# At4g03480 (Ankyrin repeat family protein), Arabidopsis thaliana

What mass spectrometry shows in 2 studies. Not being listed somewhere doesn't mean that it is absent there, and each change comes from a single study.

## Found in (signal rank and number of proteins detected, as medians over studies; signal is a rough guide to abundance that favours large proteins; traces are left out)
  whole plant [#4900 of 10000 (1 study)]

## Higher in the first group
  Arabidopsis thaliana Col-0 plants; nitrogen starvation vs control with nitrogen: quantified only in nitrogen starvation (n=4)
  Arabidopsis thaliana plants; nitrogen starvation vs control with nitrogen, in atg5 knockout: quantified only in atg5 N starvation (n=4)
  Arabidopsis thaliana plants; nitrogen starvation vs control with nitrogen, in atg7 knockout: quantified only in atg7 N starvation (n=4)
  Arabidopsis thaliana plants; nitrogen starvation vs control with nitrogen, in atg8 nine-gene mutant: quantified only in atg8 N starvation (n=4)